ROHU_022040 (Coactosin), Labeo rohita [A0A498N767]

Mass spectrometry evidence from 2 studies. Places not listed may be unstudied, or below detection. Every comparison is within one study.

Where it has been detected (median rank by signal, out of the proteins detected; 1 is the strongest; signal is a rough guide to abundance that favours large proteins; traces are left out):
• kidney (Labeo rohita with Edwardsiella tarda) — #110 of 660 (1 study)
• kidney — #230 of 820 (1 study)
• intestine — #410 of 2000 (1 study)